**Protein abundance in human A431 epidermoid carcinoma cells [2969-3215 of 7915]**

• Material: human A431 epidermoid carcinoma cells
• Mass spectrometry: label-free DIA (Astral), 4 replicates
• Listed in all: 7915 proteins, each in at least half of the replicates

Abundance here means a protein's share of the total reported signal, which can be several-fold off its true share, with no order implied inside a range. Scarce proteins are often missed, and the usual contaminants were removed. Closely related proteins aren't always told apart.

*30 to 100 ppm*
• ABCD4 Lysosomal cobalamin transporter ABCD4 [O14678]
• ACAP2 Arf-GAP with coiled-coil, ANK repeat and PH domain-containing protein 2 [Q15057]
• ACOT2/ACOT1 Acyl-coenzyme A thioesterase 2, mitochondrial [P49753]
• ACTR10 Actin-related protein 10 [Q9NZ32]
• ADAM9 Disintegrin and metalloproteinase domain-containing protein 9 [Q13443]
• ADGRE5 Adhesion G protein-coupled receptor E5 [P48960]
• AGRN Agrin [O00468]
• AHCTF1 Protein ELYS [Q8WYP5]
• AKR1E2 1,5-anhydro-D-fructose reductase [Q96JD6]
• ANXA8 Annexin A8 [P13928]
• AP2B1 AP-2 complex subunit beta [P63010]
• ARAF Serine/threonine-protein kinase A-Raf [P10398]
• ARHGAP12 Rho GTPase-activating protein 12 [Q8IWW6]
• ARHGAP8 Rho GTPase-activating protein 8 [P85298]
• ARHGEF16 Rho guanine nucleotide exchange factor 16 [Q5VV41]
• ARL2BP ADP-ribosylation factor-like protein 2-binding protein [Q9Y2Y0]
• ARL6IP6 ADP-ribosylation factor-like protein 6-interacting protein 6 [Q8N6S5]
• ARMC8 Armadillo repeat-containing protein 8 [Q8IUR7]
• ASL Argininosuccinate lyase [P04424]
• BCR Breakpoint cluster region protein [P11274]
• BTBD8 BTB/POZ domain-containing protein 8 [Q5XKL5]
• C1orf174 UPF0688 protein C1orf174 [Q8IYL3]
• C2orf49 Ashwin [Q9BVC5]
• CAMK2G Calcium/calmodulin-dependent protein kinase type II subunit gamma [Q13555]
• CANT1 Soluble calcium-activated nucleotidase 1 [Q8WVQ1]
• CASP1 Caspase-1 [P29466]
• CASP4 Caspase-4 [P49662]
• CASP7 Caspase-7 [P55210]
• CCDC18 Coiled-coil domain-containing protein 18 [Q5T9S5]
• CCNB2 G2/mitotic-specific cyclin-B2 [O95067]
• CD55 Complement decay-accelerating factor [P08174]
• CD58 Lymphocyte function-associated antigen 3 [P19256]
• CDH3 Cadherin-3 [P22223]
• CENPB Major centromere autoantigen B [P07199]
• CEP55 Centrosomal protein of 55 kDa [Q53EZ4]
• CEPT1 Choline/ethanolaminephosphotransferase 1 [Q9Y6K0]
• CHMP2B Charged multivesicular body protein 2b [Q9UQN3]
• CLPTM1L Lipid scramblase CLPTM1L [Q96KA5]
• COMMD4 COMM domain-containing protein 4 [Q9H0A8]
• COPE Coatomer subunit epsilon [O14579]
• COX15 Heme A synthase COX15 [Q7KZN9]
• COX7C Cytochrome c oxidase subunit 7C, mitochondrial [P15954]
• CPT1A Carnitine O-palmitoyltransferase 1, liver isoform [P50416]
• CPT2 Carnitine O-palmitoyltransferase 2, mitochondrial [P23786]
• CRELD2 Protein disulfide isomerase CRELD2 [Q6UXH1]
• CSTF2T Cleavage stimulation factor subunit 2 tau variant [Q9H0L4]
• CWC22 Pre-mRNA-splicing factor CWC22 homolog [Q9HCG8]
• CYBC1 Cytochrome b-245 chaperone 1 [Q9BQA9]
• DCAF13 DDB1- and CUL4-associated factor 13 [Q9NV06]
• DCK Deoxycytidine kinase [P27707]
• DNAAF10 Dynein axonemal assembly factor 10 [Q96MX6]
• DNAJA3 DnaJ homolog subfamily A member 3, mitochondrial [Q96EY1]
• DNAJB12 DnaJ homolog subfamily B member 12 [Q9NXW2]
• DUSP12 Dual specificity protein phosphatase 12 [Q9UNI6]
• DUSP23 Dual specificity protein phosphatase 23 [Q9BVJ7]
• EIF2B3 Translation initiation factor eIF2B subunit gamma [Q9NR50]
• ELOVL1 Very long chain fatty acid elongase 1 [Q9BW60]
• EPB41L1 Band 4.1-like protein 1 [Q9H4G0]
• EPHX1 Epoxide hydrolase 1 [P07099]
• ESF1 ESF1 homolog [Q9H501]
• EXOC2 Exocyst complex component 2 [Q96KP1]
• EXOC3 Exocyst complex component 3 [O60645]
• EXOC6B Exocyst complex component 6B [Q9Y2D4]
• FAIM Fas apoptotic inhibitory molecule 1 [Q9NVQ4]
• FASTKD2 FAST kinase domain-containing protein 2, mitochondrial [Q9NYY8]
• FBLIM1 Filamin-binding LIM protein 1 [Q8WUP2]
• FBXO28 F-box only protein 28 [Q9NVF7]
• FNTA Protein farnesyltransferase/geranylgeranyltransferase type-1 subunit alpha [P49354]
• GATAD2A Transcriptional repressor p66-alpha [Q86YP4]
• GCA Grancalcin [P28676]
• GGPS1 Geranylgeranyl pyrophosphate synthase [O95749]
• GLRX5 Glutaredoxin-related protein 5, mitochondrial [Q86SX6]
• GLYR1 Cytokine-like nuclear factor N-PAC [Q49A26]
• GNAI1 Guanine nucleotide-binding protein G(i) subunit alpha-1 [P63096]
• GOLGA2 Golgin subfamily A member 2 [Q08379]
• GPAA1 GPI-anchor transamidase component GPAA1 [O43292]
• GPN1 GPN-loop GTPase 1 [Q9HCN4]
• GTF3C2 General transcription factor 3C polypeptide 2 [Q8WUA4]
• HAUS7 HAUS augmin-like complex subunit 7 [Q99871]
• HMGA2 High mobility group protein HMGI-C [P52926]
• HMGN2 Non-histone chromosomal protein HMG-17 [P05204]
• HPCAL1 Hippocalcin-like protein 1 [P37235]
• HS1BP3 HCLS1-binding protein 3 [Q53T59]
• IFIT2 Interferon-induced protein with tetratricopeptide repeats 2 [P09913]
• KIF16B Kinesin-like protein KIF16B [Q96L93]
• KIF21A Kinesin-like protein KIF21A [Q7Z4S6]
• KIF4A Chromosome-associated kinesin KIF4A [O95239]
• KLF16 Krueppel-like factor 16 [Q9BXK1]
• KNSTRN Small kinetochore-associated protein [Q9Y448]
• LARP7 La-related protein 7 [Q4G0J3]
• LEMD3 Inner nuclear membrane protein Man1 [Q9Y2U8]
• LIG3 DNA ligase 3 [P49916]
• LIPA Lysosomal acid lipase/cholesteryl ester hydrolase [P38571]
• LLGL2 LLGL scribble cell polarity complex component 2 [Q6P1M3]
• LNPEP Leucyl-cystinyl aminopeptidase [Q9UIQ6]
• LRBA Lipopolysaccharide-responsive and beige-like anchor protein [P50851]
• LRRC8E Volume-regulated anion channel subunit LRRC8E [Q6NSJ5]
• LSM1 U6 snRNA-associated Sm-like protein LSm1 [O15116]
• LYSMD2 LysM and putative peptidoglycan-binding domain-containing protein 2 [Q8IV50]
• MAP2K3 Dual specificity mitogen-activated protein kinase kinase 3 [P46734]
• MAPKAPK3 MAP kinase-activated protein kinase 3 [Q16644]
• MED18 Mediator of RNA polymerase II transcription subunit 18 [Q9BUE0]
• MMGT1 ER membrane protein complex subunit 5 [Q8N4V1]
• MPG DNA-3-methyladenine glycosylase [P29372]
• MRPL55 Large ribosomal subunit protein mL55 [Q7Z7F7]
• MRPS11 Small ribosomal subunit protein uS11m [P82912]
• MRPS12 Small ribosomal subunit protein uS12m [O15235]
• MT-ATP8 ATP synthase F(0) complex subunit 8 [P03928]
• MYH10 Myosin-10 [P35580]
• MYO1E Unconventional myosin-Ie [Q12965]
• MYO5C Unconventional myosin-Vc [Q9NQX4]
• NAA25 N-alpha-acetyltransferase 25, NatB auxiliary subunit [Q14CX7]
• NACC1 Nucleus accumbens-associated protein 1 [Q96RE7]
• NCALD/HPCAL1/HPCA Neurocalcin-delta [P61601]
• NCAPG2 Condensin-2 complex subunit G2 [Q86XI2]
• NCK1 SH2/SH3 adapter protein NCK1 [P16333]
• NDUFB5 NADH dehydrogenase [ubiquinone] 1 beta subcomplex subunit 5, mitochondrial [O43674]
• NELFCD Negative elongation factor C/D [Q8IXH7]
• NFAT5 Nuclear factor of activated T-cells 5 [O94916]
• NFKB2 Nuclear factor NF-kappa-B p100 subunit [Q00653]
• NFYB Nuclear transcription factor Y subunit beta [P25208]
• NIPSNAP1 Protein NipSnap homolog 1 [Q9BPW8]
• NPC1 NPC intracellular cholesterol transporter 1 [O15118]
• NUDT19 Acyl-coenzyme A diphosphatase NUDT19 [A8MXV4]
• NUSAP1 Nucleolar and spindle-associated protein 1 [Q9BXS6]
• ORC3 Origin recognition complex subunit 3 [Q9UBD5]
• PACS1 Phosphofurin acidic cluster sorting protein 1 [Q6VY07]
• PCLAF PCNA-associated factor [Q15004]
• PHAX Phosphorylated adapter RNA export protein [Q9H814]
• PICALM Phosphatidylinositol-binding clathrin assembly protein [Q13492]
• PIGK GPI-anchor transamidase [Q92643]
• PLEKHA5 Pleckstrin homology domain-containing family A member 5 [Q9HAU0]
• PLOD2 Procollagen-lysine,2-oxoglutarate 5-dioxygenase 2 [O00469]
• PM20D2 Xaa-Arg dipeptidase [Q8IYS1]
• POLB DNA polymerase beta [P06746]
• POLD3 DNA polymerase delta subunit 3 [Q15054]
• PON2 Serum paraoxonase/arylesterase 2 [Q15165]
• PPP4R3A Serine/threonine-protein phosphatase 4 regulatory subunit 3A [Q6IN85]
• PSME4 Proteasome activator complex subunit 4 [Q14997]
• PTDSS1 Phosphatidylserine synthase 1 [P48651]
• PTK2B Protein-tyrosine kinase 2-beta [Q14289]
• PUM1 Pumilio homolog 1 [Q14671]
• RAB27A Ras-related protein Rab-27A [P51159]
• RAB29 Ras-related protein Rab-7L1 [O14966]
• RPAP1 RNA polymerase II-associated protein 1 [Q9BWH6]
• RPF1 Ribosome production factor 1 [Q9H9Y2]
• RPP40 Ribonuclease P protein subunit p40 [O75818]
• SCO1 Protein SCO1 homolog, mitochondrial [O75880]
• SCYL2 SCY1-like protein 2 [Q6P3W7]
• SEC24B Protein transport protein Sec24B [O95487]
• SELENOT Thioredoxin reductase-like selenoprotein T [P62341]
• SKIC3 Superkiller complex protein 3 [Q6PGP7]
• SLC25A4 ADP/ATP translocase 1 [P12235]
• SLC4A1AP Kanadaptin [Q9BWU0]
• SLIT1 Slit homolog 1 protein [O75093]
• SMC1B Structural maintenance of chromosomes protein 1B [Q8NDV3]
• SNTB2 Beta-2-syntrophin [Q13425]
• SNX8 Sorting nexin-8 [Q9Y5X2]
• SPTY2D1 Protein SPT2 homolog [Q68D10]
• SSU72 RNA polymerase II subunit A C-terminal domain phosphatase SSU72 [Q9NP77]
• STAMBP STAM-binding protein [O95630]
• STK10 Serine/threonine-protein kinase 10 [O94804]
• SYVN1 E3 ubiquitin-protein ligase synoviolin [Q86TM6]
• SZRD1 SUZ RNA-binding domain-containing [Q7Z422]
• TANC1 Protein TANC1 [Q9C0D5]
• TAP2 Antigen peptide transporter 2 [Q03519]
• THOC7 THO complex subunit 7 [Q6I9Y2]
• TIMM13 Mitochondrial import inner membrane translocase subunit Tim13 [Q9Y5L4]
• TLR3 Toll-like receptor 3 [O15455]
• TM7SF2 Delta(14)-sterol reductase TM7SF2 [O76062]
• TNFAIP2 Tumor necrosis factor alpha-induced protein 2 [Q03169]
• TRAPPC5 Trafficking protein particle complex subunit 5 [Q8IUR0]
• TRIM21 E3 ubiquitin-protein ligase TRIM21 [P19474]
• TRIP11 Thyroid receptor-interacting protein 11 [Q15643]
• TRIP4 Activating signal cointegrator 1 [Q15650]
• TSPAN6 Tetraspanin-6 [O43657]
• TSR2 Pre-rRNA-processing protein TSR2 homolog [Q969E8]
• TUBGCP2 Gamma-tubulin complex component 2 [Q9BSJ2]
• TXN2 Thioredoxin, mitochondrial [Q99757]
• UBE2T Ubiquitin-conjugating enzyme E2 T [Q9NPD8]
• UBE3A Ubiquitin-protein ligase E3A [Q05086]
• UBE4A Ubiquitin conjugation factor E4 A [Q14139]
• UNC13D Protein unc-13 homolog D [Q70J99]
• UNC93B1 Protein unc-93 homolog B1 [Q9H1C4]
• USP24 Ubiquitin carboxyl-terminal hydrolase 24 [Q9UPU5]
• VAC14 Protein VAC14 homolog [Q08AM6]
• WASHC5 WASH complex subunit 5 [Q12768]
• WDR70 WD repeat-containing protein 70 [Q9NW82]
• WDR75 WD repeat-containing protein 75 [Q8IWA0]
• XRCC4 DNA repair protein XRCC4 [Q13426]
• YTHDF1 YTH domain-containing family protein 1 [Q9BYJ9]
• ZBTB11 Zinc finger and BTB domain-containing protein 11 [O95625]
• ZFPL1 Zinc finger protein-like 1 [O95159]
• ZNF706 Zinc finger protein 706 [Q9Y5V0]
• ZPR1 Zinc finger protein ZPR1 [O75312]

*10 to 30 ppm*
• ABLIM1 Actin-binding LIM protein 1 [O14639]
• AGGF1 Angiogenic factor with G patch and FHA domains 1 [Q8N302]
• ANAPC1 Anaphase-promoting complex subunit 1 [Q9H1A4]
• ARHGEF7 Rho guanine nucleotide exchange factor 7 [Q14155]
• ARL6IP4 ADP-ribosylation factor-like protein 6-interacting protein 4 [Q66PJ3]
• CDK7 Cyclin-dependent kinase 7 [P50613]
• CFL2 Cofilin-2 [Q9Y281]
• CHMP4C Charged multivesicular body protein 4c [Q96CF2]
• CPD Carboxypeptidase D [O75976]
• CRTAP Cartilage-associated protein [O75718]
• CYP4F11 Cytochrome P450 4F11 [Q9HBI6]
• DAP Death-associated protein 1 [P51397]
• DOCK6 Dedicator of cytokinesis protein 6 [Q96HP0]
• EMC10 ER membrane protein complex subunit 10 [Q5UCC4]
• ENY2 Transcription and mRNA export factor ENY2 [Q9NPA8]
• ERI1 3'-5' exoribonuclease 1 [Q8IV48]
• FAM91A1 Protein FAM91A1 [Q658Y4]
• GBP2 Guanylate-binding protein 2 [P32456]
• GPX8 Probable glutathione peroxidase 8 [Q8TED1]
• HDAC6 Protein deacetylase HDAC6 [Q9UBN7]
• HIRIP3 HIRA-interacting protein 3 [Q9BW71]
• IFIT5 Interferon-induced protein with tetratricopeptide repeats 5 [Q13325]
• IFT81 Intraflagellar transport protein 81 homolog [Q8WYA0]
• ITGAV Integrin alpha-V [P06756]
• KAT7 Histone acetyltransferase KAT7 [O95251]
• KIAA1671 Uncharacterized protein KIAA1671 [Q9BY89]
• KRAS GTPase KRas [P01116]
• LTV1 Protein LTV1 homolog [Q96GA3]
• MAP7D3 MAP7 domain-containing protein 3 [Q8IWC1]
• NELFB Negative elongation factor B [Q8WX92]
• NIPBL Nipped-B-like protein [Q6KC79]
• NUCB1 Nucleobindin-1 [Q02818]
• NUDT16L1 Tudor-interacting repair regulator protein [Q9BRJ7]
• PEX26 Peroxisome assembly protein 26 [Q7Z412]
• POLA1 DNA polymerase alpha catalytic subunit [P09884]
• POLR1F DNA-directed RNA polymerase I subunit RPA43 [Q3B726]
• PPP3R1 Calcineurin subunit B type 1 [P63098]
• RBM34 RNA-binding protein 34 [P42696]
• RCL1 RNA 3'-terminal phosphate cyclase-like protein [Q9Y2P8]
• REEP6 Receptor expression-enhancing protein 6 [Q96HR9]
• RIMOC1 RAB7A-interacting MON1-CCZ1 complex subunit 1 [A6NDU8]
• RPUSD2 Pseudouridylate synthase RPUSD2 [Q8IZ73]
• RRAGB/RRAGA Ras-related GTP-binding protein B [Q5VZM2]
• SLC38A1 Sodium-coupled neutral amino acid symporter 1 [Q9H2H9]
• SMARCA1 SWI/SNF-related matrix-associated actin-dependent regulator of chromatin subfamily A member 1 [P28370]
• SNCG Gamma-synuclein [O76070]
• STAT5A/STAT5B Signal transducer and activator of transcription 5A [P42229]
• TMTC3 Protein O-mannosyl-transferase TMTC3 [Q6ZXV5]
• UBL4A Ubiquitin-like protein 4A [P11441]
• URI1 Unconventional prefoldin RPB5 interactor 1 [O94763]
• WDHD1 WD repeat and HMG-box DNA-binding protein 1 [O75717]
• ZNF638 Zinc finger protein 638 [Q14966]